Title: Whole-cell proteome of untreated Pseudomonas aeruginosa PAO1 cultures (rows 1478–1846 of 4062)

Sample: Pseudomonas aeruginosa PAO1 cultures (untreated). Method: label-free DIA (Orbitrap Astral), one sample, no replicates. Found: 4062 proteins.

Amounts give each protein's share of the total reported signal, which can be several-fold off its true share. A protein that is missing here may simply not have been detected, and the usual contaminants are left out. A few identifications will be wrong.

1478. trpG, Anthranilate synthase component 2; 120 ppm
1479. PA1752, 2-dehydropantoate 2-reductase; 120 ppm
1480. nuoM, NADH-quinone oxidoreductase subunit M; 120 ppm
1481. phoQ, Two-component sensor PhoQ; 120 ppm
1482. PA0429, Nucleotide-diphospho-sugar transferase; 120 ppm
1483. PA3659, Probable aminotransferase; 120 ppm
1484. tagJ, Type VI secretion system accessory component TagJ; 120 ppm
1485. PA2897, Probable transcriptional regulator; 120 ppm
1486. PA5530, Probable MFS dicarboxylate transporter; 120 ppm
1487. PA0542, DUF1090 domain-containing protein; 120 ppm
1488. PA1222, Membrane-bound lytic murein transglycosylase A; 120 ppm
1489. PA4991, Probable FAD-dependent oxidoreductase PA4991; 120 ppm
1490. PA4916, Nudix hydrolase domain-containing protein; 120 ppm
1491. PA2799, PilZ domain-containing protein; 120 ppm
1492. thiE, Thiamine-phosphate synthase; 120 ppm
1493. PA3211, Probable permease of ABC transporter; 120 ppm
1494. PA5474, Probable metalloprotease; 120 ppm
1495. PA4972, DUF3298 domain-containing protein; 120 ppm
1496. PA0111, Transmembrane protein; 120 ppm
1497. PA0421, Tryptophan 2-monooxygenase; 120 ppm
1498. glnE, Bifunctional glutamine synthetase adenylyltransferase/adenylyl-removing enzyme; 120 ppm
1499. PA0487, Probable molybdenum transport regulator; 120 ppm
1500. opdP, Glycine-glutamate dipeptide porin OpdP; 120 ppm
1501. opdO, Pyroglutatmate porin OpdO; 120 ppm
1502. deaD, ATP-dependent RNA helicase DeaD; 120 ppm
1503. PA4487, DUF2135 domain-containing protein; 120 ppm
1504. PA2857, Probable ATP-binding component of ABC transporter; 120 ppm
1505. osmC, Osmotically inducible protein OsmC; 120 ppm
1506. dht, D-hydantoinase/dihydropyrimidinase; 120 ppm
1507. PA3458, Probable transcriptional regulator; 120 ppm
1508. apt, Adenine phosphoribosyltransferase; 120 ppm
1509. PA1655, Probable glutathione S-transferase; 120 ppm
1510. tssM1, Type VI secretion system component TssM1; 120 ppm
1511. PA1518, 5-hydroxyisourate hydrolase; 120 ppm
1512. ratA, Ribosome association toxin RatA; 120 ppm
1513. PA2801, Acyl-CoA thioesterase; 120 ppm
1514. PA4394, Small-conductance mechanosensitive channel; 120 ppm
1515. mucA, Sigma factor AlgU negative regulatory protein; 120 ppm
1516. PA5225, UPF0149 protein PA5225; 110 ppm
1517. eagT6, Effector EagT6; 110 ppm
1518. lipA, Lipoyl synthase; 110 ppm
1519. erpA, Iron-sulfur cluster insertion protein ErpA; 110 ppm
1520. PA5234, Probable oxidoreductase; 110 ppm
1521. PA3196, Uncharacterized protein; 110 ppm
1522. rnd, Ribonuclease D; 110 ppm
1523. PA3288, Isochorismatase-like domain-containing protein; 110 ppm
1524. PA3004, S-methyl-5'-thioinosine phosphorylase; 110 ppm
1525. PA5329, Thioesterase domain-containing protein; 110 ppm
1526. PA3672, Probable ATP-binding component of ABC transporter; 110 ppm
1527. aroQ, Monofunctional chorismate mutase; 110 ppm
1528. Nbe16g29050.1; 110 ppm
1529. rppH, RNA pyrophosphohydrolase; 110 ppm
1530. PA5506, HTH rpiR-type domain-containing protein; 110 ppm
1531. PA4963, ABC-type transport auxiliary lipoprotein component domain-containing protein; 110 ppm
1532. PA2110, Carboxyltransferase domain-containing protein; 110 ppm
1533. PA5527, Knr4/Smi1-like domain-containing protein; 110 ppm
1534. PA3539, UPF0246 protein PA3539; 110 ppm
1535. trpD, Anthranilate phosphoribosyltransferase; 110 ppm
1536. kdsB, 3-deoxy-manno-octulosonate cytidylyltransferase; 110 ppm
1537. hemE, Uroporphyrinogen decarboxylase; 110 ppm
1538. mexR, Multidrug resistance operon repressor; 110 ppm
1539. Nbe09g05580.1; 110 ppm
1540. lhpL, Bifunctional trans-3-hydroxy-L-proline dehydratase/2-epimerase; 110 ppm
1541. motA, Chemotaxis protein MotA; 110 ppm
1542. blc, Outer membrane lipoprotein Blc; 110 ppm
1543. bolA, Morphogene protein BolA; 110 ppm
1544. PA4636, Phospholipid/glycerol acyltransferase domain-containing protein; 110 ppm
1545. pxpA3, 5-oxoprolinase subunit A 3; 110 ppm
1546. PA4445, GTP cyclohydrolase 1 type 2 homolog; 110 ppm
1547. PA3053, Probable hydrolytic enzyme; 110 ppm
1548. nudC, NAD-capped RNA hydrolase NudC; 110 ppm
1549. hisI, Phosphoribosyl-AMP cyclohydrolase; 110 ppm
1550. dedD, DedD; 110 ppm
1551. PA1516, 2-oxo-4-hydroxy-4-carboxy-5-ureidoimidazoline decarboxylase; 110 ppm
1552. spoT, guanosine-3',5'-bis(diphosphate) 3'-diphosphatase; 110 ppm
1553. PA1006, UPF0033 domain-containing protein; 110 ppm
1554. PA1139, SCP domain-containing protein; 110 ppm
1555. mltF, Membrane-bound lytic murein transglycosylase F; 110 ppm
1556. PA3860, Probable AMP-binding enzyme; 110 ppm
1557. PA2683, Probable serine/threonine dehydratase, degradative; 110 ppm
1558. PA2544, N-acetyltransferase domain-containing protein; 110 ppm
1559. PA1047, Probable esterase; 110 ppm
1560. PA1737, Probable 3-hydroxyacyl-CoA dehydrogenase; 110 ppm
1561. PA2822, GAF domain-containing protein; 110 ppm
1562. argA, Amino-acid acetyltransferase; 110 ppm
1563. fliM, Flagellar motor switch protein FliM; 110 ppm
1564. pslL, Acyltransferase 3 domain-containing protein; 110 ppm
1565. PA3697, Flavohemoglobin expression-modulating QEGLA motif protein; 110 ppm
1566. PA1068, Probable heat shock protein (Hsp90 family); 110 ppm
1567. alr, Alanine racemase, biosynthetic; 110 ppm
1568. PA4651, Probable pili assembly chaperone; 110 ppm
1569. PA1200, O-methyltransferase; 110 ppm
1570. PA1791, Band 7 domain-containing protein; 110 ppm
1571. dsdA, Probable D-serine dehydratase; 110 ppm
1572. gbcB, Glycine betaine monooxygenase reductase subunit; 110 ppm
1573. PA3927, Probable transcriptional regulator; 110 ppm
1574. PA0902, Low specificity L-threonine aldolase; 110 ppm
1575. liuR, Regulator of liu genes; 110 ppm
1576. PA5281, Probable hydrolase; 110 ppm
1577. PA4610, Copper resistance protein D domain-containing protein; 110 ppm
1578. PA2533, Probable sodium:alanine symporter; 110 ppm
1579. PA4387, Membrane protein FxsA; 110 ppm
1580. PA3047, Probable D-alanyl-D-alanine carboxypeptidase; 110 ppm
1581. PA0863, Probable oxidoreductase; 110 ppm
1582. PA5226, TIGR02449 family protein; 110 ppm
1583. truA, tRNA pseudouridine synthase A; 110 ppm
1584. PA2021, DUF3203 family protein; 110 ppm
1585. dauB, NAD(P)H-dependent anabolic L-arginine dehydrogenase DauB; 110 ppm
1586. moaB2, Molybdenum cofactor biosynthesis protein B; 110 ppm
1587. PA2033, FAD-binding FR-type domain-containing protein; 110 ppm
1588. PA1675, Smr domain-containing protein; 110 ppm
1589. PA1842, DUF469 domain-containing protein; 110 ppm
1590. PA0277, Peptidase M48 domain-containing protein; 110 ppm
1591. PA3084, DUF2797 domain-containing protein; 100 ppm
1592. PA1888, Alpha/beta hydrolase; 100 ppm
1593. PA1640, PNPLA domain-containing protein; 100 ppm
1594. PA2114, Probable major facilitator superfamily (MFS) transporter; 100 ppm
1595. cafA, Ribonuclease G; 100 ppm
1596. PA3056, HTH cro/C1-type domain-containing protein; 100 ppm
1597. PA4399, Corrinoid adenosyltransferase; 100 ppm
1598. PA1234, Thioredoxin family protein; 100 ppm
1599. ftsK, DNA translocase FtsK; 100 ppm
1600. PA1513, Urate oxidase N-terminal domain-containing protein; 100 ppm
1601. cds1, L-cysteine desulfhydrase Cds1; 100 ppm
1602. gmk, Guanylate kinase; 100 ppm
1603. tusD, Sulfurtransferase TusD homolog; 100 ppm
1604. hutI, Imidazolonepropionase; 100 ppm
1605. PA4615, ferredoxin--NADP(+) reductase; 100 ppm
1606. uup, ATP-binding protein Uup; 100 ppm
1607. ogt, Methylated-DNA--protein-cysteine methyltransferase; 100 ppm
1608. dxr, 1-deoxy-D-xylulose 5-phosphate reductoisomerase; 100 ppm
1609. pdxB, Erythronate-4-phosphate dehydrogenase; 100 ppm
1610. ambE, AMB antimetabolite synthetase AmbE; 100 ppm
1611. PA4520, Probable chemotaxis transducer; 100 ppm
1612. braE, High-affinity branched-chain amino acid transport system permease protein BraE; 100 ppm
1613. PA4955, HDOD domain-containing protein; 100 ppm
1614. PA5459, Methyltransferase type 11 domain-containing protein; 100 ppm
1615. PA0853, Probable oxidoreductase; 100 ppm
1616. pprB, Two-component response regulator PprB; 100 ppm
1617. PA3419, UPF0162 protein PA3419; 100 ppm
1618. PA1206, DUF1857 family protein; 100 ppm
1619. Nbe11g27230.1; 100 ppm
1620. PA1333, Lipoprotein; 100 ppm
1621. PA5395, Nuclear transport factor 2 family protein; 100 ppm
1622. PA3052, Uncharacterized protein; 100 ppm
1623. PA3689, Probable transcriptional regulator; 100 ppm
1624. PA2843, Phospho-2-dehydro-3-deoxyheptonate aldolase; 100 ppm
1625. pcm, Protein-L-isoaspartate O-methyltransferase; 100 ppm
1626. lpxO1, Lipopolysaccharide biosynthetic protein LpxO1; 100 ppm
1627. PA4722, Aminotransferase; 100 ppm
1628. xcpY, Type II secretion system protein L; 100 ppm
1629. folC, Dihydrofolate synthase/folylpolyglutamate synthase; 100 ppm
1630. PA3676, Probable Resistance-Nodulation-Cell Division (RND) efflux transporter; 100 ppm
1631. PA1576, Probable 3-hydroxyisobutyrate dehydrogenase; 100 ppm
1632. PA4644, Cupin fold metalloprotein WbuC cupin domain-containing protein; 100 ppm
1633. PA3235, DUF485 domain-containing protein; 100 ppm
1634. PA3057, DNA-binding protein; 100 ppm
1635. dnaQ, DNA polymerase III subunit epsilon; 100 ppm
1636. PA0078, OmpA-like domain-containing protein; 100 ppm
1637. argF, Ornithine carbamoyltransferase, anabolic; 100 ppm
1638. radA, DNA repair protein RadA; 100 ppm
1639. Nbe17g10680.1; 100 ppm
1640. PA3461, Osmoprotectant NAGGN system M42 family peptidase; 99 ppm
1641. tam, Trans-aconitate 2-methyltransferase; 99 ppm
1642. hprA, Glycerate dehydrogenase; 99 ppm
1643. PA3789, PepSY domain-containing protein; 99 ppm
1644. rnhA, Ribonuclease HI; 99 ppm
1645. PA1126, DUF4234 domain-containing protein; 99 ppm
1646. PA3670, Uncharacterized protein; 99 ppm
1647. PA0935, Nucleoside triphosphate pyrophosphohydrolase; 99 ppm
1648. PA1433, EAL domain-containing protein; 99 ppm
1649. rlmE, Ribosomal RNA large subunit methyltransferase E; 99 ppm
1650. PA3682, Isocitrate lyase/phosphoenolpyruvate mutase family protein; 99 ppm
1651. PA4974, Probable outer membrane protein; 98 ppm
1652. aceK, Isocitrate dehydrogenase kinase/phosphatase; 98 ppm
1653. PA2528, Probable Resistance-Nodulation-Cell Division (RND) efflux membrane fusion protein; 98 ppm
1654. nosL, NosL protein; 98 ppm
1655. PA4686, Chromosome partitioning protein ParA; 98 ppm
1656. PA2559, DUF4946 domain-containing protein; 98 ppm
1657. sdhE, FAD assembly factor SdhE; 97 ppm
1658. PA0335, Histidinol-phosphatase; 97 ppm
1659. PA2692, Probable transcriptional regulator; 97 ppm
1660. PA0743, NAD-dependent L-serine dehydrogenase; 97 ppm
1661. PA4384, Chromosome partitioning protein ParB; 97 ppm
1662. prfA, Peptide chain release factor 1; 97 ppm
1663. rlmJ, Ribosomal RNA large subunit methyltransferase J; 97 ppm
1664. PA3353, Pilus assembly protein PilZ; 97 ppm
1665. PA3709, Probable major facilitator superfamily (MFS) transporter; 97 ppm
1666. PA4130, Probable sulfite or nitrite reductase; 97 ppm
1667. surE, 5'-nucleotidase SurE; 97 ppm
1668. PA2706, CENP-V/GFA domain-containing protein; 97 ppm
1669. PA3827, LPS export ABC transporter permease LptG; 97 ppm
1670. PA1203, Peroxiredoxin; 97 ppm
1671. coxA, Cytochrome c oxidase subunit 1; 97 ppm
1672. nirF, Protein NirF; 97 ppm
1673. sbcB, Exodeoxyribonuclease I; 97 ppm
1674. PA5181, Probable oxidoreductase; 96 ppm
1675. PA0920, Phosphatidylglycerol lysyltransferase; 96 ppm
1676. PA3131, 2-dehydro-3-deoxy-phosphogluconate aldolase; 96 ppm
1677. PA0344, G domain-containing protein; 96 ppm
1678. PA4875, MOSC domain-containing protein; 96 ppm
1679. trpF, N-(5'-phosphoribosyl)anthranilate isomerase; 96 ppm
1680. PA4361, Probable oxidoreductase; 96 ppm
1681. PA1729, Glutamine amidotransferase domain-containing protein; 96 ppm
1682. epd, Erythrose-4-phosphate dehydrogenase; 96 ppm
1683. PA1494, Mucoidy inhibitor MuiA; 96 ppm
1684. PA1652, Transmembrane protein; 96 ppm
1685. PA1890, Probable glutathione S-transferase; 96 ppm
1686. ndh, NADH dehydrogenase; 95 ppm
1687. pfeS, Sensor protein PfeS; 95 ppm
1688. PA5196, Retropepsin-like aspartic endopeptidase domain-containing protein; 95 ppm
1689. PA1817, SnoaL-like domain-containing protein; 95 ppm
1690. PA2679, Methyltransferase type 11 domain-containing protein; 95 ppm
1691. PA5509, N-formylglutamate amidohydrolase; 95 ppm
1692. PA0558, Methyltransferase type 11 domain-containing protein; 95 ppm
1693. PA2229, MOSC domain-containing protein; 95 ppm
1694. PA5307, Uncharacterized protein; 95 ppm
1695. PA1057, Na+/H+ antiporter subunit E; 95 ppm
1696. holB, DNA polymerase III subunit delta'; 95 ppm
1697. PA5139, Solute-binding protein family 3/N-terminal domain-containing protein; 95 ppm
1698. prfC, Peptide chain release factor 3; 94 ppm
1699. cysG, Siroheme synthase; 94 ppm
1700. PA4185, Probable transcriptional regulator; 94 ppm
1701. PA2800, VacJ family lipoprotein; 94 ppm
1702. hisC2, Histidinol-phosphate aminotransferase 2; 94 ppm
1703. PA4374, Probable Resistance-Nodulation-Cell Division (RND) efflux membrane fusion protein; 94 ppm
1704. PA1941, Cytochrome c domain-containing protein; 94 ppm
1705. PA4925, Small-conductance mechanosensitive channel; 94 ppm
1706. PA1193, DNA-3-methyladenine glycosylase I; 94 ppm
1707. Nbe13g26290.1; 94 ppm
1708. acyP, Acylphosphatase; 94 ppm
1709. PA5055, Gamma-butyrobetaine hydroxylase-like N-terminal domain-containing protein; 94 ppm
1710. ssuD, Alkanesulfonate monooxygenase; 94 ppm
1711. PA1015, HTH-type transcriptional repressor AllR; 94 ppm
1712. pcpS, Enterobactin synthase component D; 93 ppm
1713. nuoN, NADH-quinone oxidoreductase subunit N; 93 ppm
1714. PA3950, DEAD-box ATP-dependent RNA helicase RhpA; 93 ppm
1715. greB, Transcription elongation factor GreB; 93 ppm
1716. napD, Chaperone NapD; 93 ppm
1717. PA3618, CinA C-terminal domain-containing protein; 93 ppm
1718. PA2345, FAD/NAD(P)-binding domain-containing protein; 93 ppm
1719. PA3797, Omega-amidase YafV; 93 ppm
1720. PA2176, NAD-dependent epimerase; 93 ppm
1721. potA, Spermidine/putrescine import ATP-binding protein PotA; 93 ppm
1722. PA5299, Acetyl-CoA hydrolase/transferase C-terminal domain-containing protein; 93 ppm
1723. hflX, GTPase HflX; 92 ppm
1724. pcaD, Beta-ketoadipate enol-lactone hydrolase; 92 ppm
1725. PA2464, Secreted protein; 92 ppm
1726. PA3204, Probable two-component response regulator; 92 ppm
1727. nudJ, Phosphatase NudJ; 92 ppm
1728. PA3270, N-acetyltransferase domain-containing protein; 92 ppm
1729. PA2573, Probable chemotaxis transducer; 92 ppm
1730. hcnC, Hydrogen cyanide synthase subunit HcnC; 92 ppm
1731. PA2199, Probable dehydrogenase; 92 ppm
1732. PA0158, Probable Resistance-Nodulation-Cell Division (RND) efflux transporter; 92 ppm
1733. pqsH, 2-heptyl-3-hydroxy-4(1H)-quinolone synthase; 91 ppm
1734. lpxL, Lipid A biosynthesis acyltransferase; 91 ppm
1735. truB, tRNA pseudouridine synthase B; 91 ppm
1736. dnaB, Replicative DNA helicase; 91 ppm
1737. ntrC, DNA-binding transcriptional regulator NtrC; 91 ppm
1738. PA5208, TIGR00153 family protein; 91 ppm
1739. chpB, protein-glutamate methylesterase; 91 ppm
1740. PA4877, Rho termination factor-like N-terminal domain-containing protein; 91 ppm
1741. PA1305, Uncharacterized protein; 91 ppm
1742. PA3932, Probable transcriptional regulator; 91 ppm
1743. PA3696, TIGR00266 family protein; 91 ppm
1744. Nbe02g05190.1; 91 ppm
1745. PA3435, Uncharacterized protein PA3435; 90 ppm
1746. PA2604, Uncharacterized protein PA2604; 90 ppm
1747. PA1216, Methyltransferase domain-containing protein; 90 ppm
1748. eutB, Ethanolamine ammonia-lyase large subunit; 90 ppm
1749. PA4069, dTDP-4-dehydrorhamnose reductase; 90 ppm
1750. PA0467, GST N-terminal domain-containing protein; 90 ppm
1751. pncB2, Nicotinate phosphoribosyltransferase 2; 90 ppm
1752. atuA, Expressed protein with apparent function in citronellol catabolism; 90 ppm
1753. Nbe14g03190.1; 90 ppm
1754. PA0502, Probable biotin biosynthesis protein bioH; 89 ppm
1755. PA5251, Small-conductance mechanosensitive channel; 89 ppm
1756. PA2764, AB hydrolase-1 domain-containing protein; 89 ppm
1757. PA4452, STAS domain-containing protein; 89 ppm
1758. ubiH, UbiH protein; 89 ppm
1759. PA3023, Probable lipid kinase YegS-like; 89 ppm
1760. mcpA, Methyl-accepting chemotaxis protein McpA; 89 ppm
1761. spdH, Spermidine dehydrogenase, SpdH; 89 ppm
1762. xseB, Exodeoxyribonuclease 7 small subunit; 89 ppm
1763. PA2536, Probable phosphatidate cytidylyltransferase; 88 ppm
1764. PA1807, ABC-type dipeptide transporter; 88 ppm
1765. PA3849, Nucleoid-associated protein PA3849; 88 ppm
1766. PA4032, Probable two-component response regulator; 88 ppm
1767. Nbe02g25210.1; 88 ppm
1768. PA2571, histidine kinase; 88 ppm
1769. amgK, N-acetylmuramate/N-acetylglucosamine kinase; 88 ppm
1770. PA5359, Lipoprotein; 88 ppm
1771. PA5269, Uncharacterized protein; 88 ppm
1772. PA3445, Putative aliphatic sulfonates-binding protein; 88 ppm
1773. PA5198, Murein tetrapeptide carboxypeptidase; 88 ppm
1774. ptxS, HTH-type transcriptional regulator PtxS; 88 ppm
1775. PA5498, High-affinity zinc uptake system protein ZnuA; 87 ppm
1776. folM, Dihydromonapterin reductase; 87 ppm
1777. PA3352, Flagellar protein FlgN; 87 ppm
1778. PA2971, Large ribosomal RNA subunit accumulation protein YceD; 87 ppm
1779. PA2117, ATPase; 87 ppm
1780. PA2986, Lipoprotein-releasing ABC transporter permease subunit; 87 ppm
1781. PA3538, Probable ATP-binding component of ABC transporter; 87 ppm
1782. PA3189, Probable permease of ABC sugar transporter; 87 ppm
1783. priA, Replication restart protein PriA; 87 ppm
1784. tsaD, tRNA N6-adenosine threonylcarbamoyltransferase; 87 ppm
1785. norC, Nitric oxide reductase subunit C; 86 ppm
1786. PA2329, Probable ATP-binding component of ABC transporter; 86 ppm
1787. PA5252, Probable ATP-binding protein YheS; 86 ppm
1788. PA4827, Arylamine N-acetyltransferase; 86 ppm
1789. waaF, lipopolysaccharide heptosyltransferase II; 86 ppm
1790. PA3675, DUF4197 domain-containing protein; 86 ppm
1791. truD, tRNA pseudouridine synthase D; 86 ppm
1792. PA0955, Lipoprotein; 86 ppm
1793. Nbe19g38330.1; 86 ppm
1794. nadB, L-aspartate oxidase; 86 ppm
1795. hisE, Phosphoribosyl-ATP pyrophosphatase; 86 ppm
1796. nuh, Nonspecific ribonucleoside hydrolase; 86 ppm
1797. PA2955, DUF4823 domain-containing protein; 86 ppm
1798. PA3730, DUF1449 family protein; 86 ppm
1799. PA1825, Transmembrane protein; 85 ppm
1800. PA4327, Tetratricopeptide repeat protein; 85 ppm
1801. PA3835, Uncharacterized protein; 85 ppm
1802. PA3978, Sel1 repeat family protein; 85 ppm
1803. PA0361, Glutathione hydrolase proenzyme; 85 ppm
1804. PA2035, Probable decarboxylase; 85 ppm
1805. xcpP, Type II secretion system protein N; 85 ppm
1806. PA1304, Probable oligopeptidase; 85 ppm
1807. PA1644, Flavin reductase like domain-containing protein; 85 ppm
1808. PA1880, Probable oxidoreductase; 85 ppm
1809. cmoA, Carboxy-S-adenosyl-L-methionine synthase; 85 ppm
1810. PA2833, UspA domain-containing protein; 85 ppm
1811. tsi3, Immune protein Tsi3; 85 ppm
1812. mdcA, Malonate decarboxylase alpha subunit; 85 ppm
1813. PA1027, aldehyde dehydrogenase (NAD(+)); 85 ppm
1814. PA4360, Chromosome segregation ATPase; 84 ppm
1815. PA3886, TIGR01459 family HAD-type hydrolase; 84 ppm
1816. ribD, Riboflavin biosynthesis protein RibD; 84 ppm
1817. bfrB, Bacterioferritin BfrB; 84 ppm
1818. PA2567, Cyclic di-GMP phosphodiesterase PA2567; 84 ppm
1819. PA2540, Bifunctional alpha/beta hydrolase/class I SAM-dependent methyltransferase; 84 ppm
1820. tsaC, Threonylcarbamoyl-AMP synthase; 84 ppm
1821. PA1648, Probable oxidoreductase; 84 ppm
1822. PA0926, Uncharacterized protein; 84 ppm
1823. ccoN2, cytochrome-c oxidase; 84 ppm
1824. PA4011, Phosphatidic acid phosphatase type 2/haloperoxidase domain-containing protein; 84 ppm
1825. PA3677, Probable Resistance-Nodulation-Cell Division (RND) efflux membrane fusion protein; 84 ppm
1826. mreC, Cell shape-determining protein MreC; 84 ppm
1827. PA3430, Putative aldolase class 2 protein PA3430; 84 ppm
1828. PA0741, NAD(P)-binding domain-containing protein; 84 ppm
1829. PA1521, Guanine deaminase; 84 ppm
1830. PA3413, YebG family protein; 83 ppm
1831. PA2988, Lipoprotein-releasing ABC transporter permease subunit; 83 ppm
1832. glpR, Glycerol-3-phosphate regulon repressor; 83 ppm
1833. tesA, Esterase TesA; 83 ppm
1834. PA4233, Probable major facilitator superfamily (MFS) transporter; 83 ppm
1835. PA1354, YCII-related domain-containing protein; 83 ppm
1836. uvrD, DNA helicase II; 83 ppm
1837. PA0115, Protein ElaA; 83 ppm
1838. PA3958, Endonuclease/exonuclease/phosphatase domain-containing protein; 83 ppm
1839. PA2565, DUF1641 domain-containing protein; 83 ppm
1840. PA3509, Probable hydrolase; 83 ppm
1841. PA1137, Probable oxidoreductase; 83 ppm
1842. PA4788, MaoC-like domain-containing protein; 83 ppm
1843. recR, Recombination protein RecR; 83 ppm
1844. phhR, HTH-type transcriptional regulatory protein TyrR; 83 ppm
1845. PA2954, DUF1285 domain-containing protein; 83 ppm
1846. smpB, SsrA-binding protein; 83 ppm